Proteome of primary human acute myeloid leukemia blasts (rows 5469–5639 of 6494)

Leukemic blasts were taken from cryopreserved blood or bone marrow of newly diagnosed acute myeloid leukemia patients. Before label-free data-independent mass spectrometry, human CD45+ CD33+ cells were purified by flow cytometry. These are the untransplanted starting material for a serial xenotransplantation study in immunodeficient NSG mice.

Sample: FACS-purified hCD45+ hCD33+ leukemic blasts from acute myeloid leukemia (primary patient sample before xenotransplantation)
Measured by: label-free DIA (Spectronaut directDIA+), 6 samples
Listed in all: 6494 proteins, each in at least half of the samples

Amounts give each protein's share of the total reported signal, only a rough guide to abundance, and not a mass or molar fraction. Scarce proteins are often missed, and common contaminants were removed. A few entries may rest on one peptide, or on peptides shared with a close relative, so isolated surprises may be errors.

{"gene": "SRC", "accession": "P12931", "protein_name": "Proto-oncogene tyrosine-protein kinase Src", "share (ppm)": 8, "seen_in": "4/6"}
{"gene": "PAN2", "accession": "Q504Q3", "protein_name": "PAN2-PAN3 deadenylation complex catalytic subunit PAN2", "share (ppm)": 8, "seen_in": "6/6"}
{"gene": "Zc4h2", "accession": "Q68FG0", "protein_name": "Zinc finger C4H2 domain-containing protein", "share (ppm)": 8, "seen_in": "6/6"}
{"gene": "ADCK1", "accession": "Q86TW2", "protein_name": "AarF domain-containing protein kinase 1", "share (ppm)": 8, "seen_in": "6/6"}
{"gene": "ABL1", "accession": "P00519", "protein_name": "Tyrosine-protein kinase ABL1", "share (ppm)": 8, "seen_in": "6/6"}
{"gene": "ZNF574", "accession": "Q6ZN55", "protein_name": "Zinc finger protein 574", "share (ppm)": 8, "seen_in": "6/6"}
{"gene": "Acvr1", "accession": "P37172", "protein_name": "Activin receptor type-1", "share (ppm)": 8, "seen_in": "6/6"}
{"gene": "ACTR6", "accession": "Q9GZN1", "protein_name": "Actin-related protein 6", "share (ppm)": 8, "seen_in": "6/6"}
{"gene": "DOCK7", "accession": "Q96N67", "protein_name": "Dedicator of cytokinesis protein 7", "share (ppm)": 8, "seen_in": "5/6"}
{"gene": "PTPN22", "accession": "Q9Y2R2", "protein_name": "Tyrosine-protein phosphatase non-receptor type 22", "share (ppm)": 8, "seen_in": "4/6"}
{"gene": "PHC3", "accession": "Q8NDX5", "protein_name": "Polyhomeotic-like protein 3", "share (ppm)": 8, "seen_in": "6/6"}
{"gene": "SLC19A1", "accession": "P41440", "protein_name": "Reduced folate transporter", "share (ppm)": 8, "seen_in": "6/6"}
{"gene": "CORO2A", "accession": "Q92828", "protein_name": "Coronin-2A", "share (ppm)": 8, "seen_in": "5/6"}
{"gene": "PAPSS2", "accession": "O95340", "protein_name": "Bifunctional 3'-phosphoadenosine 5'-phosphosulfate synthase 2", "share (ppm)": 8, "seen_in": "5/6"}
{"gene": "SH3PXD2B", "accession": "A1X283", "protein_name": "SH3 and PX domain-containing protein 2B", "share (ppm)": 8, "seen_in": "6/6"}
{"gene": "NUMB", "accession": "P49757", "protein_name": "Protein numb homolog", "share (ppm)": 8, "seen_in": "6/6"}
{"gene": "RANBP9", "accession": "Q96S59", "protein_name": "Ran-binding protein 9", "share (ppm)": 7.9, "seen_in": "6/6"}
{"gene": "CASK", "accession": "O14936", "protein_name": "Peripheral plasma membrane protein CASK", "share (ppm)": 7.9, "seen_in": "6/6"}
{"gene": "CD4", "accession": "P01730", "protein_name": "T-cell surface glycoprotein CD4", "share (ppm)": 7.9, "seen_in": "5/6"}
{"gene": "NACA", "accession": "E9PAV3", "protein_name": "Nascent polypeptide-associated complex subunit alpha, muscle-specific form", "share (ppm)": 7.9, "seen_in": "4/6"}
{"gene": "TLR10", "accession": "Q9BXR5", "protein_name": "Toll-like receptor 10", "share (ppm)": 7.9, "seen_in": "4/6"}
{"gene": "ZAP70", "accession": "P43403", "protein_name": "Tyrosine-protein kinase ZAP-70", "share (ppm)": 7.9, "seen_in": "4/6"}
{"gene": "RLIM", "accession": "Q9NVW2", "protein_name": "E3 ubiquitin-protein ligase RLIM", "share (ppm)": 7.9, "seen_in": "5/6"}
{"gene": "DPP8", "accession": "Q6V1X1", "protein_name": "Dipeptidyl peptidase 8", "share (ppm)": 7.9, "seen_in": "3/6"}
{"gene": "PSMG4", "accession": "Q5JS54", "protein_name": "Proteasome assembly chaperone 4", "share (ppm)": 7.9, "seen_in": "6/6"}
{"gene": "HELB", "accession": "Q8NG08", "protein_name": "DNA helicase B", "share (ppm)": 7.9, "seen_in": "6/6"}
{"gene": "ADGRG1", "accession": "Q9Y653", "protein_name": "Adhesion G-protein coupled receptor G1", "share (ppm)": 7.9, "seen_in": "5/6"}
{"gene": "FAAP100", "accession": "Q0VG06", "protein_name": "Fanconi anemia core complex-associated protein 100", "share (ppm)": 7.9, "seen_in": "4/6"}
{"gene": "TUT1", "accession": "Q9H6E5", "protein_name": "Speckle targeted PIP5K1A-regulated poly(A) polymerase", "share (ppm)": 7.9, "seen_in": "6/6"}
{"gene": "IP6K1", "accession": "Q92551", "protein_name": "Inositol hexakisphosphate kinase 1", "share (ppm)": 7.9, "seen_in": "6/6"}
{"gene": "TRNAU1AP", "accession": "Q9NX07", "protein_name": "tRNA selenocysteine 1-associated protein 1", "share (ppm)": 7.9, "seen_in": "6/6"}
{"gene": "IPO7", "accession": "O95373", "protein_name": "Importin-7", "share (ppm)": 7.8, "seen_in": "6/6"}
{"gene": "EPG5", "accession": "Q9HCE0", "protein_name": "Ectopic P granules protein 5 homolog", "share (ppm)": 7.8, "seen_in": "6/6"}
{"gene": "MMP2", "accession": "P08253", "protein_name": "72 kDa type IV collagenase", "share (ppm)": 7.8, "seen_in": "3/6"}
{"gene": "KLC4", "accession": "Q9NSK0", "protein_name": "Kinesin light chain 4", "share (ppm)": 7.8, "seen_in": "6/6"}
{"gene": "RAD1", "accession": "O60671", "protein_name": "Cell cycle checkpoint protein RAD1", "share (ppm)": 7.8, "seen_in": "6/6"}
{"gene": "Dcun1d4", "accession": "Q8CCA0", "protein_name": "DCN1-like protein 4", "share (ppm)": 7.8, "seen_in": "5/6"}
{"gene": "RIC1", "accession": "Q4ADV7", "protein_name": "Guanine nucleotide exchange factor subunit RIC1", "share (ppm)": 7.8, "seen_in": "5/6"}
{"gene": "GTF2H1", "accession": "P32780", "protein_name": "General transcription factor IIH subunit 1", "share (ppm)": 7.8, "seen_in": "6/6"}
{"gene": "RNF181", "accession": "Q9P0P0", "protein_name": "E3 ubiquitin-protein ligase RNF181", "share (ppm)": 7.8, "seen_in": "5/6"}
{"gene": "HDDC2", "accession": "Q7Z4H3", "protein_name": "5'-deoxynucleotidase HDDC2", "share (ppm)": 7.8, "seen_in": "5/6"}
{"gene": "E4F1", "accession": "Q66K89", "protein_name": "Transcription factor E4F1", "share (ppm)": 7.8, "seen_in": "6/6"}
{"gene": "SP1", "accession": "P08047", "protein_name": "Transcription factor Sp1", "share (ppm)": 7.8, "seen_in": "6/6"}
{"gene": "KLHL36", "accession": "Q8N4N3", "protein_name": "Kelch-like protein 36", "share (ppm)": 7.8, "seen_in": "6/6"}
{"gene": "ALKBH4", "accession": "Q9NXW9", "protein_name": "Alpha-ketoglutarate-dependent dioxygenase alkB homolog 4", "share (ppm)": 7.8, "seen_in": "5/6"}
{"gene": "TMEM260", "accession": "Q9NX78", "protein_name": "Protein O-mannosyl-transferase TMEM260", "share (ppm)": 7.8, "seen_in": "6/6"}
{"gene": "USP36", "accession": "Q9P275", "protein_name": "Ubiquitin carboxyl-terminal hydrolase 36", "share (ppm)": 7.8, "seen_in": "6/6"}
{"gene": "RWDD4", "accession": "Q6NW29", "protein_name": "RWD domain-containing protein 4", "share (ppm)": 7.8, "seen_in": "6/6"}
{"gene": "SNX29", "accession": "Q8TEQ0", "protein_name": "Sorting nexin-29", "share (ppm)": 7.8, "seen_in": "6/6"}
{"gene": "FNBP1L", "accession": "Q5T0N5", "protein_name": "Formin-binding protein 1-like", "share (ppm)": 7.7, "seen_in": "5/6"}
{"gene": "ATG16L2", "accession": "Q8NAA4", "protein_name": "Protein Atg16l2", "share (ppm)": 7.7, "seen_in": "6/6"}
{"gene": "METTL5", "accession": "Q9NRN9", "protein_name": "rRNA N(6)-adenosine-methyltransferase METTL5", "share (ppm)": 7.7, "seen_in": "6/6"}
{"gene": "CCDC47", "accession": "Q96A33", "protein_name": "PAT complex subunit CCDC47", "share (ppm)": 7.7, "seen_in": "6/6"}
{"gene": "FADD", "accession": "Q13158", "protein_name": "FAS-associated death domain protein", "share (ppm)": 7.7, "seen_in": "6/6"}
{"gene": "SLC26A2", "accession": "P50443", "protein_name": "Sulfate transporter", "share (ppm)": 7.7, "seen_in": "6/6"}
{"gene": "JMJD7", "accession": "P0C870", "protein_name": "Bifunctional peptidase and (3S)-lysyl hydroxylase JMJD7", "share (ppm)": 7.7, "seen_in": "6/6"}
{"gene": "GABPB1", "accession": "Q06547", "protein_name": "GA-binding protein subunit beta-1", "share (ppm)": 7.7, "seen_in": "6/6"}
{"gene": "CDV3", "accession": "Q9UKY7", "protein_name": "Protein CDV3 homolog", "share (ppm)": 7.7, "seen_in": "6/6"}
{"gene": "SLFN13", "accession": "Q68D06", "protein_name": "Schlafen family member 13", "share (ppm)": 7.7, "seen_in": "4/6"}
{"gene": "DDX60L", "accession": "Q5H9U9", "protein_name": "Probable ATP-dependent RNA helicase DDX60-like", "share (ppm)": 7.7, "seen_in": "6/6"}
{"gene": "CIP2A", "accession": "Q8TCG1", "protein_name": "Protein CIP2A", "share (ppm)": 7.7, "seen_in": "6/6"}
{"gene": "CEP350", "accession": "Q5VT06", "protein_name": "Centrosome-associated protein 350", "share (ppm)": 7.7, "seen_in": "6/6"}
{"gene": "SLC43A1", "accession": "O75387", "protein_name": "Large neutral amino acids transporter small subunit 3", "share (ppm)": 7.6, "seen_in": "6/6"}
{"gene": "MED27", "accession": "Q6P2C8", "protein_name": "Mediator of RNA polymerase II transcription subunit 27", "share (ppm)": 7.6, "seen_in": "6/6"}
{"gene": "RAI1", "accession": "Q7Z5J4", "protein_name": "Retinoic acid-induced protein 1", "share (ppm)": 7.6, "seen_in": "6/6"}
{"gene": "TPM1", "accession": "P09493", "protein_name": "Tropomyosin alpha-1 chain", "share (ppm)": 7.6, "seen_in": "5/6"}
{"gene": "SCYL3", "accession": "Q8IZE3", "protein_name": "Protein-associating with the carboxyl-terminal domain of ezrin", "share (ppm)": 7.6, "seen_in": "6/6"}
{"gene": "NDUFA7", "accession": "O95182", "protein_name": "NADH dehydrogenase [ubiquinone] 1 alpha subcomplex subunit 7", "share (ppm)": 7.6, "seen_in": "6/6"}
{"gene": "EOGT", "accession": "Q5NDL2", "protein_name": "EGF domain-specific O-linked N-acetylglucosamine transferase", "share (ppm)": 7.6, "seen_in": "5/6"}
{"gene": "ZNF131", "accession": "P52739", "protein_name": "Zinc finger protein 131", "share (ppm)": 7.6, "seen_in": "6/6"}
{"gene": "BRD7", "accession": "Q9NPI1", "protein_name": "Bromodomain-containing protein 7", "share (ppm)": 7.6, "seen_in": "6/6"}
{"gene": "CHERP", "accession": "Q8IWX8", "protein_name": "Calcium homeostasis endoplasmic reticulum protein", "share (ppm)": 7.6, "seen_in": "6/6"}
{"gene": "KDM4A", "accession": "O75164", "protein_name": "Lysine-specific demethylase 4A", "share (ppm)": 7.6, "seen_in": "6/6"}
{"gene": "ARMC5", "accession": "Q96C12", "protein_name": "Armadillo repeat-containing protein 5", "share (ppm)": 7.6, "seen_in": "6/6"}
{"gene": "PAPOLG", "accession": "Q9BWT3", "protein_name": "Poly(A) polymerase gamma", "share (ppm)": 7.6, "seen_in": "6/6"}
{"gene": "ZHX2", "accession": "Q9Y6X8", "protein_name": "Zinc fingers and homeoboxes protein 2", "share (ppm)": 7.6, "seen_in": "6/6"}
{"gene": "CDK4", "accession": "P11802", "protein_name": "Cyclin-dependent kinase 4", "share (ppm)": 7.5, "seen_in": "6/6"}
{"gene": "Klhl11", "accession": "Q8CE33", "protein_name": "Kelch-like protein 11", "share (ppm)": 7.5, "seen_in": "6/6"}
{"gene": "GAPDHS", "accession": "O14556", "protein_name": "Glyceraldehyde-3-phosphate dehydrogenase, testis-specific", "share (ppm)": 7.5, "seen_in": "4/6"}
{"gene": "FAM234A", "accession": "Q9H0X4", "protein_name": "Protein FAM234A", "share (ppm)": 7.5, "seen_in": "5/6"}
{"gene": "SENP6", "accession": "Q9GZR1", "protein_name": "Sentrin-specific protease 6", "share (ppm)": 7.5, "seen_in": "6/6"}
{"gene": "BRD2", "accession": "P25440", "protein_name": "Bromodomain-containing protein 2", "share (ppm)": 7.5, "seen_in": "6/6"}
{"gene": "PDLIM5", "accession": "Q96HC4", "protein_name": "PDZ and LIM domain protein 5", "share (ppm)": 7.5, "seen_in": "6/6"}
{"gene": "AMACR", "accession": "Q9UHK6", "protein_name": "Alpha-methylacyl-CoA racemase", "share (ppm)": 7.5, "seen_in": "5/6"}
{"gene": "COMMD10", "accession": "Q9Y6G5", "protein_name": "COMM domain-containing protein 10", "share (ppm)": 7.5, "seen_in": "5/6"}
{"gene": "NR2C1", "accession": "P13056", "protein_name": "Nuclear receptor subfamily 2 group C member 1", "share (ppm)": 7.5, "seen_in": "6/6"}
{"gene": "TIGD2", "accession": "Q4W5G0", "protein_name": "Tigger transposable element-derived protein 2", "share (ppm)": 7.5, "seen_in": "5/6"}
{"gene": "CENPU", "accession": "Q71F23", "protein_name": "Centromere protein U", "share (ppm)": 7.5, "seen_in": "6/6"}
{"gene": "Baiap2", "accession": "Q8BKX1", "protein_name": "BAR/IMD domain-containing adapter protein 2", "share (ppm)": 7.5, "seen_in": "6/6"}
{"gene": "UBE3B", "accession": "Q7Z3V4", "protein_name": "Ubiquitin-protein ligase E3B", "share (ppm)": 7.5, "seen_in": "6/6"}
{"gene": "VTI1A", "accession": "Q96AJ9", "protein_name": "Vesicle transport through interaction with t-SNAREs homolog 1A", "share (ppm)": 7.5, "seen_in": "5/6"}
{"gene": "CEMIP2", "accession": "Q9UHN6", "protein_name": "Cell surface hyaluronidase CEMIP2", "share (ppm)": 7.5, "seen_in": "5/6"}
{"gene": "UQCC1", "accession": "Q9NVA1", "protein_name": "Ubiquinol-cytochrome c reductase complex assembly factor 1", "share (ppm)": 7.5, "seen_in": "6/6"}
{"gene": "FBH1", "accession": "Q8NFZ0", "protein_name": "F-box DNA helicase 1", "share (ppm)": 7.5, "seen_in": "6/6"}
{"gene": "OGFOD1", "accession": "Q8N543", "protein_name": "Prolyl 3-hydroxylase OGFOD1", "share (ppm)": 7.5, "seen_in": "6/6"}
{"gene": "ATG13", "accession": "O75143", "protein_name": "Autophagy-related protein 13", "share (ppm)": 7.5, "seen_in": "6/6"}
{"gene": "ACTR1B", "accession": "P42025", "protein_name": "Beta-centractin", "share (ppm)": 7.4, "seen_in": "6/6"}
{"gene": "NFAM1", "accession": "Q8NET5", "protein_name": "NFAT activation molecule 1", "share (ppm)": 7.4, "seen_in": "3/6"}
{"gene": "TMOD2", "accession": "Q9NZR1", "protein_name": "Tropomodulin-2", "share (ppm)": 7.4, "seen_in": "5/6"}
{"gene": "SP2", "accession": "Q02086", "protein_name": "Transcription factor Sp2", "share (ppm)": 7.4, "seen_in": "6/6"}
{"gene": "TAF1C", "accession": "Q15572", "protein_name": "TATA box-binding protein-associated factor RNA polymerase I subunit C", "share (ppm)": 7.4, "seen_in": "6/6"}
{"gene": "SLC39A10", "accession": "Q9ULF5", "protein_name": "Zinc transporter ZIP10", "share (ppm)": 7.4, "seen_in": "6/6"}
{"gene": "RRM2B", "accession": "Q7LG56", "protein_name": "Ribonucleoside-diphosphate reductase subunit M2 B", "share (ppm)": 7.4, "seen_in": "6/6"}
{"gene": "INPP4B", "accession": "O15327", "protein_name": "Inositol polyphosphate 4-phosphatase type II", "share (ppm)": 7.4, "seen_in": "5/6"}
{"gene": "Rbsn", "accession": "Q80Y56", "protein_name": "Rabenosyn-5", "share (ppm)": 7.4, "seen_in": "6/6"}
{"gene": "PRXL2B", "accession": "Q8TBF2", "protein_name": "Prostamide/prostaglandin F synthase", "share (ppm)": 7.4, "seen_in": "6/6"}
{"gene": "CTCF", "accession": "P49711", "protein_name": "Transcriptional repressor CTCF", "share (ppm)": 7.4, "seen_in": "5/6"}
{"gene": "PHF2", "accession": "O75151", "protein_name": "Lysine-specific demethylase PHF2", "share (ppm)": 7.4, "seen_in": "6/6"}
{"gene": "GIGYF1", "accession": "O75420", "protein_name": "GRB10-interacting GYF protein 1", "share (ppm)": 7.4, "seen_in": "6/6"}
{"gene": "ARL2BP", "accession": "Q9Y2Y0", "protein_name": "ADP-ribosylation factor-like protein 2-binding protein", "share (ppm)": 7.4, "seen_in": "6/6"}
{"gene": "HPS1", "accession": "Q92902", "protein_name": "BLOC-3 complex member HPS1", "share (ppm)": 7.4, "seen_in": "6/6"}
{"gene": "MYO1D", "accession": "O94832", "protein_name": "Unconventional myosin-Id", "share (ppm)": 7.4, "seen_in": "6/6"}
{"gene": "SH2D3C", "accession": "Q8N5H7", "protein_name": "SH2 domain-containing protein 3C", "share (ppm)": 7.3, "seen_in": "5/6"}
{"gene": "GATAD1", "accession": "Q8WUU5", "protein_name": "GATA zinc finger domain-containing protein 1", "share (ppm)": 7.3, "seen_in": "4/6"}
{"gene": "TLR4", "accession": "O00206", "protein_name": "Toll-like receptor 4", "share (ppm)": 7.3, "seen_in": "4/6"}
{"gene": "RAB43", "accession": "Q86YS6", "protein_name": "Ras-related protein Rab-43", "share (ppm)": 7.3, "seen_in": "3/6"}
{"gene": "UBR3", "accession": "Q6ZT12", "protein_name": "E3 ubiquitin-protein ligase UBR3", "share (ppm)": 7.3, "seen_in": "6/6"}
{"gene": "CDK17", "accession": "Q00537", "protein_name": "Cyclin-dependent kinase 17", "share (ppm)": 7.3, "seen_in": "6/6"}
{"gene": "ATP11C", "accession": "Q8NB49", "protein_name": "Phospholipid-transporting ATPase IG", "share (ppm)": 7.3, "seen_in": "6/6"}
{"gene": "TMEM41B", "accession": "Q5BJD5", "protein_name": "Transmembrane protein 41B", "share (ppm)": 7.3, "seen_in": "4/6"}
{"gene": "NMRAL1", "accession": "Q9HBL8", "protein_name": "NmrA-like family domain-containing protein 1", "share (ppm)": 7.3, "seen_in": "6/6"}
{"gene": "METTL14", "accession": "Q9HCE5", "protein_name": "N(6)-adenosine-methyltransferase non-catalytic subunit METTL14", "share (ppm)": 7.3, "seen_in": "6/6"}
{"gene": "R3HCC1", "accession": "Q9Y3T6", "protein_name": "R3H and coiled-coil domain-containing protein 1", "share (ppm)": 7.3, "seen_in": "6/6"}
{"gene": "Rragc", "accession": "Q99K70", "protein_name": "Ras-related GTP-binding protein C", "share (ppm)": 7.3, "seen_in": "6/6"}
{"gene": "CEP97", "accession": "Q8IW35", "protein_name": "Centrosomal protein of 97 kDa", "share (ppm)": 7.3, "seen_in": "6/6"}
{"gene": "RNF169", "accession": "Q8NCN4", "protein_name": "E3 ubiquitin-protein ligase RNF169", "share (ppm)": 7.3, "seen_in": "6/6"}
{"gene": "IFIT2", "accession": "P09913", "protein_name": "Interferon-induced protein with tetratricopeptide repeats 2", "share (ppm)": 7.3, "seen_in": "6/6"}
{"gene": "NFATC3", "accession": "Q12968", "protein_name": "Nuclear factor of activated T-cells, cytoplasmic 3", "share (ppm)": 7.3, "seen_in": "4/6"}
{"gene": "APOL3", "accession": "O95236", "protein_name": "Apolipoprotein L3", "share (ppm)": 7.3, "seen_in": "5/6"}
{"gene": "NFKBIE", "accession": "O00221", "protein_name": "NF-kappa-B inhibitor epsilon", "share (ppm)": 7.3, "seen_in": "6/6"}
{"gene": "GASK1B", "accession": "Q6UWH4", "protein_name": "Golgi-associated kinase 1B", "share (ppm)": 7.3, "seen_in": "3/6"}
{"gene": "MAP4K4", "accession": "O95819", "protein_name": "Mitogen-activated protein kinase kinase kinase kinase 4", "share (ppm)": 7.3, "seen_in": "6/6"}
{"gene": "TXNDC15", "accession": "Q96J42", "protein_name": "Thioredoxin domain-containing protein 15", "share (ppm)": 7.2, "seen_in": "6/6"}
{"gene": "ERCC1", "accession": "P07992", "protein_name": "DNA excision repair protein ERCC-1", "share (ppm)": 7.2, "seen_in": "4/6"}
{"gene": "Kbtbd4", "accession": "Q8R179", "protein_name": "Kelch repeat and BTB domain-containing protein 4", "share (ppm)": 7.2, "seen_in": "6/6"}
{"gene": "BAD", "accession": "Q92934", "protein_name": "Bcl2-associated agonist of cell death", "share (ppm)": 7.2, "seen_in": "6/6"}
{"gene": "ZER1", "accession": "Q7Z7L7", "protein_name": "Protein zer-1 homolog", "share (ppm)": 7.2, "seen_in": "6/6"}
{"gene": "DYM", "accession": "Q7RTS9", "protein_name": "Dymeclin", "share (ppm)": 7.2, "seen_in": "6/6"}
{"gene": "RNFT1", "accession": "Q5M7Z0", "protein_name": "E3 ubiquitin-protein ligase RNFT1", "share (ppm)": 7.2, "seen_in": "6/6"}
{"gene": "TMCO6", "accession": "Q96DC7", "protein_name": "Transmembrane and coiled-coil domain-containing protein 6", "share (ppm)": 7.2, "seen_in": "6/6"}
{"gene": "GPAM", "accession": "Q9HCL2", "protein_name": "Glycerol-3-phosphate acyltransferase 1, mitochondrial", "share (ppm)": 7.2, "seen_in": "6/6"}
{"gene": "GAB2", "accession": "Q9UQC2", "protein_name": "GRB2-associated-binding protein 2", "share (ppm)": 7.2, "seen_in": "4/6"}
{"gene": "IRGQ", "accession": "Q8WZA9", "protein_name": "Immunity-related GTPase family Q protein", "share (ppm)": 7.2, "seen_in": "6/6"}
{"gene": "GRPEL1", "accession": "Q9HAV7", "protein_name": "GrpE protein homolog 1, mitochondrial", "share (ppm)": 7.2, "seen_in": "6/6"}
{"gene": "PEX11A", "accession": "O75192", "protein_name": "Peroxisomal membrane protein 11A", "share (ppm)": 7.2, "seen_in": "5/6"}
{"gene": "FBRSL1", "accession": "Q9HCM7", "protein_name": "Fibrosin-1-like protein", "share (ppm)": 7.2, "seen_in": "4/6"}
{"gene": "GXYLT1", "accession": "Q4G148", "protein_name": "Glucoside xylosyltransferase 1", "share (ppm)": 7.2, "seen_in": "6/6"}
{"gene": "WDTC1", "accession": "Q8N5D0", "protein_name": "WD and tetratricopeptide repeats protein 1", "share (ppm)": 7.2, "seen_in": "6/6"}
{"gene": "MTRR", "accession": "Q9UBK8", "protein_name": "Methionine synthase reductase", "share (ppm)": 7.1, "seen_in": "5/6"}
{"gene": "OSBPL2", "accession": "Q9H1P3", "protein_name": "Oxysterol-binding protein-related protein 2", "share (ppm)": 7.1, "seen_in": "6/6"}
{"gene": "ARL14EP", "accession": "Q8N8R7", "protein_name": "ARL14 effector protein", "share (ppm)": 7.1, "seen_in": "4/6"}
{"gene": "TENT4B", "accession": "Q8NDF8", "protein_name": "Terminal nucleotidyltransferase 4B", "share (ppm)": 7.1, "seen_in": "6/6"}
{"gene": "CCDC174", "accession": "Q6PII3", "protein_name": "Coiled-coil domain-containing protein 174", "share (ppm)": 7.1, "seen_in": "6/6"}
{"gene": "DPEP2", "accession": "Q9H4A9", "protein_name": "Dipeptidase 2", "share (ppm)": 7.1, "seen_in": "6/6"}
{"gene": "TTC33", "accession": "Q6PID6", "protein_name": "Tetratricopeptide repeat protein 33", "share (ppm)": 7.1, "seen_in": "6/6"}
{"gene": "RHOF", "accession": "Q9HBH0", "protein_name": "Rho-related GTP-binding protein RhoF", "share (ppm)": 7.1, "seen_in": "5/6"}
{"gene": "GOLGA4", "accession": "Q13439", "protein_name": "Golgin subfamily A member 4", "share (ppm)": 7.1, "seen_in": "6/6"}
{"gene": "DHRS9", "accession": "Q9BPW9", "protein_name": "Dehydrogenase/reductase SDR family member 9", "share (ppm)": 7.1, "seen_in": "4/6"}
{"gene": "PHF14", "accession": "O94880", "protein_name": "PHD finger protein 14", "share (ppm)": 7.1, "seen_in": "6/6"}
{"gene": "TPD52", "accession": "P55327", "protein_name": "Tumor protein D52", "share (ppm)": 7.1, "seen_in": "3/6"}
{"gene": "MTRF1L", "accession": "Q9UGC7", "protein_name": "Peptide chain release factor 1-like, mitochondrial", "share (ppm)": 7.1, "seen_in": "6/6"}
{"gene": "HDAC4", "accession": "P56524", "protein_name": "Histone deacetylase 4", "share (ppm)": 7.1, "seen_in": "5/6"}
{"gene": "UTP25", "accession": "Q68CQ4", "protein_name": "U3 small nucleolar RNA-associated protein 25 homolog", "share (ppm)": 7.1, "seen_in": "6/6"}
{"gene": "ZNF24", "accession": "P17028", "protein_name": "Zinc finger protein 24", "share (ppm)": 7.1, "seen_in": "6/6"}
{"gene": "MRC2", "accession": "Q9UBG0", "protein_name": "C-type mannose receptor 2", "share (ppm)": 7, "seen_in": "5/6"}
{"gene": "RNF20", "accession": "Q5VTR2", "protein_name": "E3 ubiquitin-protein ligase BRE1A", "share (ppm)": 7, "seen_in": "6/6"}
{"gene": "MED13L", "accession": "Q71F56", "protein_name": "Mediator of RNA polymerase II transcription subunit 13-like", "share (ppm)": 7, "seen_in": "6/6"}
{"gene": "SEMA4D", "accession": "Q92854", "protein_name": "Semaphorin-4D", "share (ppm)": 7, "seen_in": "5/6"}
{"gene": "LGALS12", "accession": "Q96DT0", "protein_name": "Galectin-12", "share (ppm)": 7, "seen_in": "3/6"}
{"gene": "Pbx3", "accession": "O35317", "protein_name": "Pre-B-cell leukemia transcription factor 3", "share (ppm)": 7, "seen_in": "6/6"}
{"gene": "TNRC6B", "accession": "Q9UPQ9", "protein_name": "Trinucleotide repeat-containing gene 6B protein", "share (ppm)": 7, "seen_in": "6/6"}